== Homo sapiens H2AC20 (Histone H2A type 2-C) [Q16777] ==

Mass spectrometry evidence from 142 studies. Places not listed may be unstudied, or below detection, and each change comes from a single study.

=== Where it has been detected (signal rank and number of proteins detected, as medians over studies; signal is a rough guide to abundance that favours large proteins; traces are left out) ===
  Burkitt lymphoma tumor | rank 1 of 4900 (1 study)
  myotubes | rank 2 of 4800 (1 study)
  SEM cells | rank 3 of 8100 (1 study)
  CHLA-266 cells | rank 5 of 2700 (1 study)
  bone marrow plasma cells | rank 6 of 3900 (1 study)
  adrenal gland | rank 6 of 3600 (1 study)
  HSC-6 cells | rank 6 of 3200 (1 study)
  pancreatic duct-like organoids | rank 7 of 4200 (1 study)
  exocrine pancreas parenchyma | rank 9 of 5900 (1 study)
  skin tumor | rank 3 of 530 (1 study)
  SCC-25 cells | rank 8 of 3300 (1 study)
  endometrium | rank 9 of 4000 (1 study)
  QBI-293 cells | rank 12 of 7000 (1 study)
  pancreatic stroma | rank 11 of 5300 (1 study)
  placenta | rank 9 of 2500 (1 study)
  UM-UC-3 cells | rank 13 of 5200 (1 study)
  breast tumor | rank 13 of 4900 (3 studies, 5 to 60)
  intestine | rank 10 of 2600 (1 study)
  placental villi | rank 14 of 3200 (1 study)
  tonsil | rank 12 of 2200 (1 study)
  MD55A3 cells | rank 24 of 7700 (1 study)
  placental villi (Homo sapiens with Zika virus) | rank 19 of 3200 (1 study)
  ovary | rank 16 of 2300 (1 study)
  anus | rank 18 of 2600 (1 study)
  appendix | rank 20 of 2000 (1 study)
  thyroid | rank 21 of 2100 (2 studies, 9 to 33)
  occipital cortex | rank 30 of 3800 (1 study)
  T47D cells | rank 31 of 3600 (3 studies, 15 to 210)
  medulla oblongata | rank 38 of 2900 (1 study)
  parietal cortex | rank 43 of 3700 (1 study)
  patient-derived tumoroids | rank 63 of 6600 (1 study)
  dental plaque (microbial community with Homo sapiens) | rank 39 of 2500 (1 study)
  middle temporal gyrus | rank 45 of 3200 (1 study)
  seminal vesicle | rank 36 of 1800 (1 study)
  temporal lobe | rank 54 of 3800 (1 study)
  sensorimotor cortex | rank 51 of 3200 (1 study)
  vertebral bone marrow | rank 26 of 760 (1 study)
  OECM-1 cells | rank 83 of 6700 (1 study)
  pancreatic stellate cells | rank 73 of 4200 (1 study)
  U1 cells (Homo sapiens with Human immunodeficiency virus 1) | rank 92 of 6400 (1 study)
  BT12 cells | rank 58 of 2400 (1 study)
  HepaRG cells | rank 63 of 2200 (1 study)
  pericytes (Homo sapiens with Severe acute respiratory syndrome coronavirus 2) | rank 110 of 6500 (1 study)
  pericytes (Homo sapiens with Human immunodeficiency virus 1 with Severe acute respiratory syndrome coronavirus 2) | rank 130 of 6500 (1 study)
  Ewing sarcoma xenograft tumors (Homo sapiens with Mus musculus) | rank 120 of 5600 (1 study)
  Caco-2 cells (Homo sapiens with Severe acute respiratory syndrome coronavirus 2) | rank 130 of 5900 (2 studies, 19 to 230)
  astrocytes (Homo sapiens with Human immunodeficiency virus 1 with Severe acute respiratory syndrome coronavirus 2) | rank 130 of 5600 (1 study)
  sperm | rank 89 of 2300 (3 studies, 6 to 1200)
  Calu-3 cells | rank 180 of 7400 (1 study)
  astrocytes (Homo sapiens with Severe acute respiratory syndrome coronavirus 2) | rank 170 of 5600 (1 study)
  synovial fibroblasts | rank 110 of 2200 (1 study)
  Huh7 cells (Homo sapiens with Severe acute respiratory syndrome coronavirus 2) | rank 200 of 7600 (1 study)
  WM-266-4 cells | rank 130 of 2500 (1 study)
  temporal cortex | rank 190 of 5300 (1 study)
  BT-20 cells | rank 240 of 8100 (1 study)
  stem cell-derived cardiomyocyte aggregates | rank 170 of 4000 (1 study)
  mammary gland | rank 85 of 950 (1 study)
  melanoma | rank 240 of 7300 (1 study)
  293T cells (Homo sapiens with Severe acute respiratory syndrome coronavirus 2) | rank 250 of 7600 (1 study)
  gingival crevicular fluid | rank 85 of 880 (1 study)
  PSN1 cells | rank 300 of 8900 (1 study)
  293T cells | rank 270 of 7600 (1 study)
  pericytes | rank 270 of 6500 (1 study)
  semen | rank 140 of 1800 (1 study)
  bronchoalveolar lavage fluid | rank 200 of 3300 (2 studies, 11 to 390)
  KBM-7 cells | rank 310 of 7500 (1 study)
  prostate tumor xenograft | rank 150 of 1500 (1 study)
  Calu-3 cells (Homo sapiens with Severe acute respiratory syndrome coronavirus 2) | rank 310 of 5700 (2 studies, 300 to 320)
  C-33 A cells | rank 160 of 1400 (1 study)
  MCF7-TR cells | rank 160 of 1300 (1 study)
  vertebral bone | rank 88 of 360 (1 study)
  astrocytes | rank 360 of 5600 (1 study)
  SiHa cells | rank 180 of 1400 (1 study)
  ovarian carcinoma | rank 340 of 4400 (1 study)
  retina | rank 330 of 4100 (2 studies, 2 to 650)
  SCC61 cells | rank 300 of 3300 (1 study)
  T-ALL cells | rank 450 of 7500 (1 study)
  Huh7 cells (Homo sapiens with MERS coronavirus) | rank 440 of 6900 (1 study)
  JSQ-3 cells | rank 320 of 3300 (1 study)
  Huh7 cells (Homo sapiens with SARS coronavirus) | rank 450 of 6500 (1 study)
  Huh1 cells | rank 430 of 5900 (2 studies, 210 to 650)
  aortic smooth muscle cells | rank 450 of 5300 (1 study)
  MOLT-4 cells | rank 460 of 5000 (1 study)
  SQ20B cells | rank 400 of 3200 (1 study)
  liver microtissues | rank 270 of 1300 (1 study)
  BeWo b30 cells | rank 530 of 4000 (1 study)
  prefrontal cortex | rank 710 of 5000 (2 studies, 620 to 800)
  red blood cells | rank 280 of 460 (1 study)
  metastatic pancreatic ductal adenocarcinoma tumor | rank 1100 of 7000 (1 study)
  liver spheroids | rank 540 of 1500 (1 study)
  hair shaft | rank 300 of 440 (1 study)
  U937 cells | rank 1300 of 6800 (2 studies, 120 to 2500)
  dermal microvascular endothelial cells | rank 1300 of 6700 (2 studies, 61 to 2600)
  luminal progenitor cells | rank 1200 of 5800 (1 study)
  A549 cells (Homo sapiens with Simian adenovirus Y25 with Severe acute respiratory syndrome coronavirus 2) | rank 1300 of 6400 (1 study)
  kidney cortex | rank 1400 of 6200 (1 study)
  colorectal cancer organoids | rank 1400 of 4600 (2 studies, 280 to 2500)
  iPSC-derived astrocytes (Homo sapiens with JC polyomavirus) | rank 1900 of 7600 (1 study)
  WI-38 cells | rank 1100 of 2500 (1 study)
  hTERT RPE-1 cells | rank 1900 of 7100 (1 study)
  glioblastoma stem cells | rank 1400 of 3400 (1 study)
  cancer-associated fibroblasts | rank 1900 of 6400 (1 study)
  iPSC-derived microglia | rank 1900 of 6500 (1 study)
  LNCaP AI cells | rank 2100 of 6700 (1 study)
  N/TERT-1 keratinocytes | rank 2200 of 6900 (1 study)
  LM2 cells | rank 2300 of 7100 (1 study)
  SGBS preadipocytes | rank 1400 of 2600 (1 study)
  SW620 cells | rank 1900 of 4700 (2 studies, 10 to 3900)
  proximal tubular epithelial cells | rank 2300 of 6400 (1 study)
  tumor-associated macrophages | rank 2000 of 4700 (2 studies, 320 to 3600)
  cancer cell lines | rank 2400 of 6600 (1 study)
  meibomian gland carcinoma cells | rank 1900 of 3800 (1 study)
  DKFZ-BT66 cells | rank 2500 of 5700 (1 study)
  monocyte-derived mature dendritic cells (Homo sapiens with Human alphaherpesvirus 2) | rank 2000 of 3800 (1 study)
  DKFZ-BT40 cells | rank 2500 of 5600 (1 study)
  THP-1 cells (Homo sapiens with Mycobacterium marinum) | rank 1900 of 3100 (1 study)
  monocyte-derived mature dendritic cells (Homo sapiens with Human alphaherpesvirus 1) | rank 2200 of 3900 (1 study)
  naive pluripotent stem cells | rank 2300 of 4300 (1 study)
  iPSC-derived macrophages | rank 3500 of 9100 (1 study)
  white matter | rank 3200 of 6900 (1 study)
  trophoblast stem cells | rank 2600 of 4400 (1 study)
  monocyte-derived mature dendritic cells | rank 2600 of 3800 (1 study)
  fibroblasts | rank 3900 of 7600 (1 study)
  SK-BR-3 cells | rank 3700 of 5600 (1 study)
  MDA-MB-231-LM2 cells | rank 3900 of 5600 (1 study)
  MCF7 and T47D cells | rank 5100 of 7400 (1 study)

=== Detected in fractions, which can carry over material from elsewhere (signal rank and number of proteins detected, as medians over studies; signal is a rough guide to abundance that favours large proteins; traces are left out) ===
  RL95-2 cells, extracellular vesicles | rank 2 of 1400 (1 study)
  NCCIT cells, membranes | rank 4 of 3400 (1 study)
  kidney tubulointerstitium, extracellular matrix-enriched fraction | rank 3 of 1500 (1 study)
  HCT116 cells, extracellular vesicles | rank 2 of 630 (1 study)
  glomerulus, extracellular matrix-enriched fraction | rank 3 of 1100 (1 study)
  A3.01 cells, extracellular vesicles | rank 5 of 770 (1 study)
  retina, extracellular vesicles | rank 11 of 1300 (1 study)
  T cells, extracellular vesicles | rank 8 of 560 (1 study)
  saliva, extracellular vesicles | rank 27 of 470 (2 studies, 23 to 31)
  liver, RIPA-insoluble fraction | rank 50 of 1600 (1 study)
  RPE-1 cells, cell-derived extracellular matrix | rank 50 of 1200 (1 study)
  T24 cells, extracellular matrix | rank 55 of 880 (1 study)
  HEK293T cells, virus-like particles | rank 25 of 93 (1 study)
  Ewing sarcoma xenograft tumors, plasma membrane (Homo sapiens with Mus musculus) | rank 130 of 1800 (1 study)
  MT-2 cells, culture medium (Homo sapiens with human T-lymphotropic virus 1) | rank 99 of 830 (1 study)
  HEK293T cells, culture medium | rank 140 of 1600 (1 study)
  U-87 MG cells, extracellular vesicles | rank 56 of 210 (1 study)
  dental pulp stem cells, culture medium | rank 190 of 2300 (1 study)
  HCT116 cells, mitochondria | rank 220 of 2700 (1 study)
  HCC4006 cells, culture medium | rank 130 of 850 (1 study)
  MT-2 cells, extracellular vesicles (Homo sapiens with human T-lymphotropic virus 1) | rank 110 of 570 (1 study)
  breast cancer cell lines, culture medium | rank 200 of 1500 (1 study)
  H3255 cells, culture medium | rank 160 of 840 (1 study)
  KU812 cells, RNA-binding proteome | rank 220 of 1400 (1 study)
  Expi293F cells, extracellular vesicles | rank 330 of 2900 (1 study)
  UM-UC-3 cells, extracellular matrix | rank 180 of 650 (1 study)
  stem cells from human exfoliated deciduous teeth, culture medium | rank 440 of 2100 (1 study)
  middle frontal gyrus, membranes | rank 460 of 1700 (1 study)
  bone marrow mesenchymal stromal cells, culture medium | rank 490 of 1900 (1 study)
  white matter, extracellular vesicles | rank 720 of 3500 (1 study)
  HCT116 cells, nucleus | rank 780 of 2700 (1 study)
  virions (Human betaherpesvirus 5 with Homo sapiens) | rank 830 of 2800 (1 study)

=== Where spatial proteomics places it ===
  chromatin | CFBE41o- cells
  nucleus | SGBS preadipocytes

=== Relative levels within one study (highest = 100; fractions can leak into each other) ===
  SNU-387 cells 100, HLE cells 72, PH5CH hepatocytes 70, Huh7 cells 51, down to PLC/PRF/5 cells 13
  SNU-387 cells 100, PH5CH-LTm cells 100, PH5CM-LTb1 cells 75, HLE cells 73, down to PLC/PRF/5 cells 13

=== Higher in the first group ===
  human A549 lung carcinoma cells (lysate) | actinomycin D + nutlin-3a vs untreated | 7.1-fold (n=3)
  primary human brain astrocytes cultured from healthy cortical tissue | SARS-CoV-2 infection vs mock | 1.8-fold (n=3)
  primary human brain astrocytes cultured from healthy cortical tissue | HIV-1 and SARS-CoV-2 co-infection vs mock | 2-fold (n=3)
  human FreeStyle 293-F (HEK293) suspension cells | AAV5 triple transfection (72 h) vs mock transfection | 1.6-fold (n=3)
  formalin-fixed paraffin-embedded kidney transplant biopsies from patients | polyomavirus BK nephropathy vs stable graft function control | 3.8-fold (n=5, technical repeats)
  WHO grade I meningioma tumour tissue from patients | formalin-fixed paraffin-embedded vs fresh frozen preservation | 5.4-fold (n=8)
  neutrophil extracellular traps released by human blood neutrophils | PAR2 agonist AC 264613 (100 µM, 3 h) vs untreated | 4.1-fold (n=3)
  3D aggregates of human embryonic stem cell-derived cardiomyocytes (H9 line), 60 days old | sham-irradiated cultures at 7 days vs 1 day | 3.2-fold (n=5)
  tissue-engineered human veins | reconditioning with whole blood vs decellularized | 2.7-fold (n=15)

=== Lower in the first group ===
  human Calu-3 cells | SARS-CoV-2 infection (24 h) vs mock | 1.3-fold (n=3)
  human MCF10A cells | TGF-β1 (10 days) vs untreated | 1.4-fold (n=2)
  human MDA-MB-231 breast cancer cells | palbociclib (7 days) vs DMSO, in serum-containing medium | 2.5-fold (n=2)
  human MDA-MB-231 breast cancer cells | palbociclib (7 days) vs DMSO, serum-free medium for the last 24 h | 2.3-fold (n=3)
  serum-free culture medium of human MDA-MB-231 breast cancer cells | palbociclib (7 days) vs DMSO | 1.4-fold (n=3)
  primary human myotubes differentiated in culture from skeletal muscle myoblasts in serum-free medium | IGF1 supplementation vs none, day 3 of differentiation | 1.8-fold (n=4)
  primary human myotubes differentiated in culture from skeletal muscle myoblasts in serum-free medium | IGF1 supplementation vs none, day 5 of differentiation | 2.1-fold (n=4)
  primary human myotubes differentiated in culture from skeletal muscle myoblasts in serum-free medium | IGF1 supplementation vs none, day 7 of differentiation | 2.1-fold (n=4)
  primary human myotubes differentiated in culture from skeletal muscle myoblasts in serum-free medium | IGF1 supplementation vs none, day 8 of differentiation | 2.1-fold (n=4); this study has 3 more such comparisons
  full-thickness skin biopsies from leg wounds of healthy older adults | 2 days after wounding vs 1 day after wounding | 3.2-fold (n=14)
  full-thickness skin biopsies from leg wounds of healthy older adults | 7 days after wounding vs 1 day after wounding | 2.3-fold (n=14)

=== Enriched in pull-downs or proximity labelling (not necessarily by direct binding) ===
  anti-SOX11 or IgG co-immunoprecipitations from formaldehyde-crosslinked human Granta-519 mantle cell lymphoma cells | SOX11 antibody pull-down vs IgG control | 3.4-fold (n=3)
  streptavidin pull-downs of miniTurbo proximity labelling in human Flp-In T-REx 293 cells | RIPK2-miniTurbo pull-down vs GFP-miniTurbo, both DMSO | 2.2-fold (n=3)
  anti-EVI1 RIME pull-downs from human HNT34 cells | EVI1 pull-down vs IgG control | 2.3-fold (n=2)
  TNF receptor complexes pulled down with TNF from human melanoma cells | biotinylated TNF pulldown vs unlabeled TNF control | 2-fold (n=3)
  streptavidin pull-downs from human U87MG glioma cells | surface-biotinylated capture vs control capture, hypoxia | 4.6-fold (n=3)

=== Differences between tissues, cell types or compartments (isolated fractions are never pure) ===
  Homo sapiens | HepG2 cells vs PH5CH hepatocytes | 4-fold lower (n=3)
  Homo sapiens | SCC-25 cells vs HSC-6 cells | 1.6-fold lower (n=3)
  human SW480 colorectal cancer cells | small extracellular vesicles vs cell lysate | 3.7-fold lower (n=3)
  human SW480 colorectal cancer cells | large extracellular vesicles vs cell lysate | 4.6-fold lower (n=3)
  human SW480 colorectal cancer cells | small membrane-bound remnants vs cell lysate | 3.8-fold higher (n=3)
  human SW620 colorectal cancer cells | small extracellular vesicles vs cell lysate | 14-fold lower (n=3)
  human SW620 colorectal cancer cells | large extracellular vesicles vs cell lysate | 15-fold lower (n=3)
  human SW620 colorectal cancer cells | small membrane-bound remnants vs cell lysate | 3.5-fold lower (n=3)

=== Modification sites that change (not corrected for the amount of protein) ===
  S123 phosphorylation (Q16777): human OVCAR-8 ovarian cancer cells | brigatinib (2.5 µM, 24 h) vs untreated | 1.8-fold higher (n=3)